== Wild-type Citrobacter rodentium-attached mouse colonic epithelial cells vs cells from uninfected mice (1 to 220 of 4409) ==

Citrobacter rodentium colonises the mouse colon by attaching to epithelial cells and injecting effector proteins through a type III secretion system. The infection causes crypt hyperplasia and inflammation. Six days after infection with wild-type bacteria, EpCAM+ epithelial cells carrying attached bacteria were sorted from the distal colon of C57BL/6 mice. They were compared with EpCAM+ cells from uninfected mice, and each sample pools cells from several animals.

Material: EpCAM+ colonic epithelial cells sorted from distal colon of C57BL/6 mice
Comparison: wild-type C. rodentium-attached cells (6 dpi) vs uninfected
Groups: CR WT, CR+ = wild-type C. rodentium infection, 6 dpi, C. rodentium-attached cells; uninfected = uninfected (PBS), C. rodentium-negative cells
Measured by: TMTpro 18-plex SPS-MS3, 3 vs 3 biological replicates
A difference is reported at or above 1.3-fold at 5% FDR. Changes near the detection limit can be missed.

Of 8046 proteins tested, 2192 were higher and 2217 lower in “CR WT, CR+” than in “uninfected”.

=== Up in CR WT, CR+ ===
Gene	Accession	Protein name	Factor	Consistent replicates	q
ROD_26961	D2TH33	UPF0304 protein ROD_26961	75×	3/3	3e-07
dppD	D2TJW5	Dipeptide ABC transporter, ATP-binding protein	71×	3/3	2e-07
rpsR	D2TN34	30S ribosomal protein S18	68×	2/2	1e-06
thrB	D2TGH7	Homoserine kinase	67×	3/3	2e-07
trxA	D2TH64	Thioredoxin	66×	3/3	2e-07
rpiA	D2TS02	Ribose-5-phosphate isomerase A	56×	3/3	4e-07
suhB	D2TTY9	Inositol-1-monophosphatase	52×	3/3	4e-07
rpsN	D2TMJ6	30S ribosomal protein S14	50×	2/2	5e-07
sodB	D2THI3	Superoxide dismutase	50×	2/2	7e-06
hisB	D2TQH7	Histidine biosynthesis bifunctional protein HisB	47×	3/3	3e-07
hflK	D2TN11	Protein HflK	46×	3/3	2e-07
rpsQ	D2TMJ2	30S ribosomal protein S17	46×	3/3	3e-07
ghrA	D2TT40	Glyoxylate/hydroxypyruvate reductase A	44×	2/2	3e-06
zapB	D2TU58	Cell division protein ZapB	43×	3/3	2e-07
rpsH	D2TMJ7	30S ribosomal protein S8	43×	3/3	9e-05
manX	D2TM33	PTS system mannose-specific EIIAB component	42×	3/3	3e-05
rpsU	D2TRR7	30S ribosomal protein S21	41×	3/3	1e-05
lrp	D2TRE3	Leucine-responsive regulatory protein	40×	3/3	2e-07
ROD_46281	D2TP90	Putative organic solvent tolerance protein	40×	3/3	2e-07
ROD_31431	D2TM58	Peptidoglycan-binding protein LysM	40×	3/3	2e-07
ROD_33141	D2TNX5	Putative endoribonuclease	40×	3/3	2e-07
glnK	D2TLS7	Nitrogen regulatory protein P-II	39×	3/3	6e-07
dppA	D2TJW2	Dipeptide ABC transporter, substrate-binding protein	39×	3/3	2e-07
purE	D2TLX4	N5-carboxyaminoimidazole ribonucleotide mutase	39×	3/3	3e-07
cyoA	D2TL26	Ubiquinol oxidase subunit 2	39×	3/3	3e-07
rpsG	D2TMF9	30S ribosomal protein S7	38×	3/3	2e-07
ROD_17471	D2TL57	Ferritin-like domain-containing protein	38×	3/3	5e-07
gloA	D2THI7	Lactoylglutathione lyase	38×	3/3	2e-07
ROD_21451	D2TPS7	UPF0265 protein ROD_21451	38×	3/3	2e-07
metQ	D2TI89	Lipoprotein	38×	3/3	2e-07
glyA	D2TU04	Serine hydroxymethyltransferase	38×	3/3	2e-07
ilvE	D2TH76	Branched-chain-amino-acid aminotransferase	38×	3/3	2e-07
spy	D2TGR4	Spheroplast protein Y	37×	3/3	2e-07
selD	D2TUK3	Selenide, water dikinase	37×	3/3	2e-06
cysK	D2TSF2	Cysteine synthase	37×	3/3	2e-07
ROD_19801	D2TNN9	Putative prophage membrane protein	37×	2/2	8e-07
rpmD	D2TN85	50S ribosomal protein L30	36×	3/3	2e-07
pgk	D2TTN4	Phosphoglycerate kinase	36×	3/3	2e-07
sodA	D2TU81	Superoxide dismutase	36×	3/3	2e-07
ptsH	D2TSF3	Phosphocarrier protein HPr	35×	3/3	2e-07
ROD_14161	D2THI5	Glutaredoxin	35×	3/3	2e-07
ROD_13891	D2THF8	Putative periplasmic solute-binding protein	34×	3/3	2e-07
fbaA	D2TTN5	Fructose-bisphosphate aldolase	34×	3/3	2e-07
rpsS	D2TMI7	30S ribosomal protein S19	34×	3/3	2e-07
ROD_07681	D2TPH6	Pectinesterase	34×	3/3	2e-07
hmpA	D2TU05	Flavohemoprotein	33×	3/3	2e-07
rcsB	D2TSD1	Transcriptional regulatory protein RcsB	33×	3/3	2e-07
ROD_31361	D2TLH8	Putative membrane protein	33×	2/2	5e-06
rpsC	D2TMI9	30S ribosomal protein S3	33×	3/3	2e-07
ROD_33221	D2TNY3	Putative acetyltransferase	33×	2/2	4e-06
ROD_13761	D2TGX5	Putative ABC transporter ATP-binding protein	33×	3/3	2e-07
ler	D2TKH5	Ler transcriptional regulator	32×	3/3	3e-06
cspA	D2TJU9	Cold shock protein	32×	3/3	2e-07
rplD	D2TMI4	50S ribosomal protein L4	32×	3/3	2e-07
rplY	D2TS98	50S ribosomal protein L25	32×	3/3	2e-07
fldA	D2TNJ6	Flavodoxin	32×	3/3	4e-07
rplI	D2TN35	50S ribosomal protein L9	32×	3/3	2e-07
rpsK	D2TN90	30S ribosomal protein S11	32×	3/3	2e-07
ROD_46251	D2TP87	Putative organic solvent tolerance ABC-transporter, ATP-binding component	32×	2/2	4e-06
ROD_35531	D2TQX4	Putative short chain dehydrogenase	31×	3/3	3e-07
ROD_11651	D2TTT7	Putative nucleotide-binding protein	30×	3/3	8e-07
hisI	D2TQI1	Histidine biosynthesis bifunctional protein HisIE	30×	3/3	2e-06
ptsG	D2TTT5	PTS system glucose-specific EIICB component	30×	3/3	2e-07
fepA	D2TMM4	Ferrienterobactin TonB-dependent receptor (Enterobactin outer-membrane receptor)	30×	3/3	2e-07
ROD_27911	D2THV1	Putative periplasmic solute-binding protein of ABC transporter	30×	3/3	4e-07
ROD_15811	D2TJC9	Putative zinc-binding dehydrogenase	30×	3/3	4e-07
crr	D2TSF5	Glucose-specific PTS system EIIA component	30×	3/3	2e-07
ROD_03821	D2TK34	Putative zinc-binding dehydrogenase	29×	3/3	7e-07
alaS	D2TLG1	Alanine--tRNA ligase	29×	3/3	2e-07
hisJ	D2TH54	Histidine ABC transporter, substrate-binding periplasmic protein	29×	3/3	2e-07
pdxK	D2TSF6	pyridoxal kinase	29×	3/3	4e-07
rps16	D2TUN3	30S ribosomal protein S16	29×	3/3	2e-07
fliY	D2TNN2	Cystine-binding periplasmic protein	29×	3/3	2e-07
ROD_14801	D2TIB8	UPF0482 protein ROD_14801	29×	3/3	3e-07
rodZ	D2TTE3	Cytoskeleton protein RodZ	29×	3/3	3e-07
slyB	D2THJ5	Outer membrane lipoprotein	29×	3/3	2e-07
ROD_30131	D2TKH3	T3SS component	29×	3/3	2e-07
rfaD	D2TIY4	ADP-L-glycero-D-manno-heptose-6-epimerase	28×	3/3	2e-07
rplP	D2TMJ0	50S ribosomal protein L16	28×	3/3	3e-07
atpF	D2THA2	ATP synthase subunit b	28×	3/3	2e-07
yajC	D2TKZ3	Sec translocon accessory complex subunit YajC	28×	3/3	2e-07
fabD	D2TTS6	Malonyl CoA-acyl carrier protein transacylase	28×	3/3	4e-06
kdsB	D2TS54	3-deoxy-manno-octulosonate cytidylyltransferase	28×	3/3	5e-06
ROD_19941	D2TNQ3	Putative prophage lipoprotein	28×	3/3	1e-06
rpmB	D2TIW4	50S ribosomal protein L28	28×	3/3	3e-07
rne	D2TTR9	Ribonuclease E	28×	3/3	2e-07
panC	D2THE9	Pantothenate synthetase	27×	3/3	2e-07
lpp	D2TGX3	Major outer membrane lipoprotein Lpp	27×	3/3	1e-06
grcA	D2TU35	Autonomous glycyl radical cofactor	27×	3/3	3e-07
serA	D2TS03	D-3-phosphoglycerate dehydrogenase	27×	3/3	2e-07
rplA	D2TTH4	50S ribosomal protein L1	27×	3/3	2e-07
rpsM	D2TN89	30S ribosomal protein S13	27×	3/3	2e-07
pykF	D2TGX4	Pyruvate kinase	27×	3/3	2e-07
dedD	D2THN8	Cell division protein DedD	27×	2/2	6e-06
thrA	D2TGQ2	Bifunctional aspartokinase/homoserine dehydrogenase	27×	3/3	2e-07
elbB	D2TP73	Glyoxalase	27×	3/3	3e-06
cspC	D2TM40	Cold shock-like protein CspC	27×	3/3	2e-07
fabF	D2TTS9	3-oxoacyl-[acyl-carrier-protein] synthase 2	26×	3/3	3e-07
cspE	D2TMR8	Cold shock-like protein	26×	3/3	2e-07
yodA	D2TUE5	Putative metal-binding protein	26×	3/3	2e-06
proA	D2TJZ2	Gamma-glutamyl phosphate reductase	26×	3/3	2e-07
galU	D2TL80	UTP--glucose-1-phosphate uridylyltransferase	26×	3/3	4e-07
lpxA	D2TI68	Acyl-[acyl-carrier-protein]--UDP-N-acetylglucosamine O-acyltransferase	26×	3/3	2e-07
gnd	D2TQI4	6-phosphogluconate dehydrogenase, decarboxylating	26×	3/3	2e-07
espB	D2TKE1	T3SS effector protein EspB	26×	3/3	3e-07
kfcC	D2TIR7	Putative fimbrial subunit	25×	3/3	8e-07
ROD_46171	D2TP79	Probable sigma(54) modulation protein	25×	2/2	2e-06
damX	D2TLQ0	Cell division protein DamX	25×	3/3	2e-07
rlpB	D2TNG6	LPS-assembly lipoprotein LptE	25×	2/2	1e-06
luxS	D2TLG6	S-ribosylhomocysteine lyase	25×	3/3	1e-06

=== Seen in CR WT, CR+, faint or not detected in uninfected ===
Symbol	Protein id	Name	Replicates detected
folD	D2TMJ9	Bifunctional protein FolD	3/3

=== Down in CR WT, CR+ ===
Gene	Protein id	Name	Factor	Consistent replicates	q
Cyp2c55	Q9D816	Cytochrome P450 2C55	21×	3/3	3e-07
Rbp2	Q08652	Retinol-binding protein 2	13×	3/3	7e-07
Crip1	P63254	Cysteine-rich protein 1	11×	3/3	2e-07
Tppp3	Q9CRB6	Tubulin polymerization-promoting protein family member 3	10×	3/3	7e-07
Ca1	P13634	Carbonic anhydrase 1	10×	3/3	2e-07
Cdkn2b	P55271	Cyclin-dependent kinase 4 inhibitor B	9.6×	3/3	1e-06
Nek3	Q9R0A5	Serine/threonine-protein kinase Nek3	9.3×	3/3	8e-07
Mt1	P02802	Metallothionein-1	9×	3/3	5e-06
Tppp	Q7TQD2	Tubulin polymerization-promoting protein	8.8×	3/3	1e-06
Pck1	Q9Z2V4	Phosphoenolpyruvate carboxykinase, cytosolic [GTP]	8.4×	3/3	6e-07
Ca2	P00920	Carbonic anhydrase 2	8.1×	3/3	2e-07
Slc20a1	Q61609	Sodium-dependent phosphate transporter 1	7.7×	3/3	4e-07
Selenbp1	P17563	Methanethiol oxidase	7.6×	3/3	4e-07
Bax	Q07813	Apoptosis regulator BAX	7.4×	3/3	5e-07
Sult1d1	Q3UZZ6	Sulfotransferase 1 family member D1	7.2×	3/3	8e-07
Galm	Q8K157	Galactose mutarotase	7×	3/3	1e-06
Rtn1	Q8K0T0	Reticulon-1	6.9×	3/3	8e-07
Prdx6	O08709	Peroxiredoxin-6	6.9×	3/3	5e-07
Slc30a10	Q3UVU3	Calcium/manganese antiporter SLC30A10	6.8×	3/3	8e-06
Q91V76	Q91V76	Ester hydrolase C11orf54 homolog	6.6×	3/3	7e-07
Kbtbd11	Q8BNW9	Kelch repeat and BTB domain-containing protein 11	6.6×	3/3	3e-06
Stk10	O55098	Serine/threonine-protein kinase 10	6.6×	3/3	4e-07
Fabp2	P55050	Fatty acid-binding protein, intestinal	6.1×	3/3	6e-06
Clic5	Q8BXK9	Chloride intracellular channel protein 5	6×	3/3	4e-07
Hpgds	Q9JHF7	Hematopoietic prostaglandin D synthase	6×	3/3	2e-05
Kyat1	Q8BTY1	Kynurenine--oxoglutarate transaminase 1	6×	3/3	1e-06
Hpgd	Q8VCC1	15-hydroxyprostaglandin dehydrogenase [NAD(+)]	5.7×	3/3	5e-06
Glrx	Q9QUH0	Glutaredoxin-1	5.7×	3/3	6e-07
Ckmt2	Q6P8J7	Creatine kinase S-type, mitochondrial	5.6×	3/3	1e-05
Oplah	Q8K010	5-oxoprolinase	5.6×	3/3	5e-07
Gpt	Q8QZR5	Alanine aminotransferase 1	5.5×	3/3	3e-05
Sult2b1	O35400	Sulfotransferase 2B1	5.5×	3/3	3e-05
Hsd3b3	P26150	3 beta-hydroxysteroid dehydrogenase/Delta 5-->4-isomerase type 3	5.5×	3/3	9e-07
Sun2	Q8BJS4	SUN domain-containing protein 2	5.5×	3/3	7e-07
Noct	O35710	Nocturnin	5.5×	3/3	8e-07
Sord	Q64442	Sorbitol dehydrogenase	5.4×	3/3	5e-07
Lxn	P70202	Latexin	5.4×	3/3	1e-06
Fhip2a	Q8CDM8	FHF complex subunit HOOK interacting protein 2A	5.4×	3/3	6e-06
Glod5	Q9D8I3	Glyoxalase domain-containing protein 5	5.4×	3/3	4e-06
S100a6	P14069	Protein S100-A6	5.4×	3/3	6e-07
Adh1	P00329	Alcohol dehydrogenase 1	5.3×	3/3	2e-06
Ssh3	Q8K330	Protein phosphatase Slingshot homolog 3	5.3×	3/3	3e-06
Slc26a3	Q9WVC8	Chloride anion exchanger	5.2×	3/3	2e-06
Eno3	P21550	Beta-enolase	5.2×	3/3	5e-07
Ddc	O88533	Aromatic-L-amino-acid decarboxylase	5.1×	3/3	1e-06
Rnd3	P61588	Rho-related GTP-binding protein RhoE	4.9×	3/3	7e-05
Thnsl2	Q80W22	Threonine synthase-like 2	4.9×	3/3	3e-06
Fmo5	P97872	Flavin-containing monooxygenase 5	4.9×	3/3	2e-06
Fhl1	P97447	Four and a half LIM domains protein 1	4.9×	3/3	8e-07
Cryl1	Q99KP3	Lambda-crystallin homolog	4.8×	3/3	2e-06
Sfxn3	Q91V61	Sideroflexin-3	4.8×	3/3	1e-06
Iyd	Q9DCX8	Iodotyrosine deiodinase 1	4.8×	3/3	4e-06
Il1rn	P25085	Interleukin-1 receptor antagonist protein	4.8×	3/3	1e-06
Slc40a1	Q9JHI9	Ferroportin	4.8×	3/3	3e-06
Hk1	P17710	Hexokinase-1	4.7×	3/3	1e-06
Ces2c	Q91WG0	Acylcarnitine hydrolase	4.7×	3/3	1e-06
Abcb1a	P21447	ATP-dependent translocase ABCB1	4.6×	3/3	4e-06
Ptgr2	Q8VDQ1	Prostaglandin reductase 2	4.6×	3/3	6e-06
Vdr	P48281	Vitamin D3 receptor	4.5×	3/3	7e-06
Mt2	P02798	Metallothionein-2	4.4×	3/3	0.0001
Nherf1	P70441	Na(+)/H(+) exchange regulatory cofactor NHE-RF1	4.4×	3/3	2e-06
Hint1	P70349	Adenosine 5'-monophosphoramidase HINT1	4.4×	3/3	1e-06
Cndp2	Q9D1A2	Cytosolic non-specific dipeptidase	4.4×	3/3	4e-06
Ftl1	P29391	Ferritin light chain 1	4.4×	3/3	1e-05
Reg4	Q9D8G5	Regenerating islet-derived protein 4	4.4×	3/3	0.0006
Bid	P70444	BH3-interacting domain death agonist	4.3×	3/3	2e-06
Cox7a1	P56392	Cytochrome c oxidase subunit 7A1, mitochondrial	4.3×	3/3	1e-06
Fth1	P09528	Ferritin heavy chain	4.3×	3/3	9e-06
Gsto1	O09131	Glutathione S-transferase omega-1	4.3×	3/3	8e-07
Phospho1	Q8R2H9	Phosphoethanolamine/phosphocholine phosphatase	4.2×	3/3	5e-05
Gbe1	Q9D6Y9	1,4-alpha-glucan-branching enzyme	4.2×	3/3	6e-06
Slc15a1	Q9JIP7	Solute carrier family 15 member 1	4.2×	3/3	3e-06
Nedd9	O35177	Enhancer of filamentation 1	4.2×	3/3	1e-05
Gstt3	Q99L20	Glutathione S-transferase theta-3	4.1×	3/3	3e-06
Espn	Q9ET47	Espin	4.1×	3/3	5e-05
Stk17b	Q8BG48	Serine/threonine-protein kinase 17B	4.1×	3/3	2e-06
Abhd14b	Q8VCR7	Putative protein-lysine deacylase ABHD14B	4.1×	3/3	2e-06
Npepl1	Q6NSR8	Probable aminopeptidase NPEPL1	4.1×	3/3	6e-05
Abcb11	Q9QY30	Bile salt export pump	4.1×	3/3	4e-06
Casp3	P70677	Caspase-3	4.1×	3/3	2e-05
Pycr3	Q9DCC4	Pyrroline-5-carboxylate reductase 3	4.1×	3/3	2e-06
Naip2	Q9QUK4	Baculoviral IAP repeat-containing protein 1b	4.1×	3/3	3e-05
Got1	P05201	Aspartate aminotransferase, cytoplasmic	4.1×	3/3	1e-05
Serpinb6	Q60854	Serpin B6	4.1×	3/3	1e-06
Nfkb2	Q9WTK5	Nuclear factor NF-kappa-B p100 subunit	4×	3/3	1e-05
Nt5c3a	Q9D020	Cytosolic 5'-nucleotidase 3A	4×	3/3	3e-06
Slc4a4	O88343	Electrogenic sodium bicarbonate cotransporter 1	4×	3/3	2e-06
Plekha1	Q8BUL6	Pleckstrin homology domain-containing family A member 1	4×	3/3	3e-06
Upp1	P52624	Uridine phosphorylase 1	4×	3/3	1e-05
Pip4k2c	Q91XU3	Phosphatidylinositol 5-phosphate 4-kinase type-2 gamma	4×	3/3	6e-06
Shpk	Q9D5J6	Sedoheptulokinase	4×	3/3	6e-05
Acy3	Q91XE4	N-acyl-aromatic-L-amino acid amidohydrolase (carboxylate-forming)	4×	3/3	7e-05
Itpkc	Q7TS72	Inositol-trisphosphate 3-kinase C	3.9×	3/3	2e-06
Filip1l	Q6P6L0	Filamin A-interacting protein 1-like	3.9×	3/3	5e-06
Txndc17	Q9CQM5	Thioredoxin domain-containing protein 17	3.9×	3/3	4e-06
Nlrp6	Q91WS2	NACHT, LRR and PYD domains-containing protein 6	3.9×	3/3	3e-06
Btnl1	Q7TST0	Butyrophilin-like protein 1	3.9×	3/3	2e-05
Lta4h	P24527	Leukotriene A-4 hydrolase	3.9×	3/3	6e-06
Ybx2	Q9Z2C8	Y-box-binding protein 2	3.9×	3/3	6e-06
Inpp5j	P59644	Phosphatidylinositol 4,5-bisphosphate 5-phosphatase A	3.9×	3/3	5e-06
Cda	P56389	Cytidine deaminase	3.9×	3/3	2e-06
Slc26a2	Q62273	Sulfate transporter	3.9×	3/3	2e-06
Hmgcs2	P54869	Hydroxymethylglutaryl-CoA synthase, mitochondrial	3.9×	3/3	0.001
Fxyd4	Q9D2W0	FXYD domain-containing ion transport regulator 4	3.9×	3/3	4e-05
Gpx1	P11352	Glutathione peroxidase 1	3.9×	3/3	3e-06
Ankh	Q9JHZ2	Mineralization regulator ANKH	3.9×	3/3	6e-06
Sult1a1	P52840	Sulfotransferase 1A1	3.9×	3/3	3e-06
Gsdmc2	Q2KHK6	Gasdermin-C2	3.8×	3/3	4e-06
Stxbp1	O08599	Syntaxin-binding protein 1	3.8×	3/3	1e-05

The higher side is led by proteins of the attached bacteria; their fold values against uninfected cells reflect a background floor rather than host expression. Host proteins that fall include carbonic anhydrases 1 and 2, Fabp2, Pck1, Rbp2 and Selenbp1, markers of differentiated colonocytes that are lost as infection drives crypt hyperplasia. Mitochondrial proteins are shifted lower as a group, and epithelial cells without attached bacteria from infected mice share much of this change.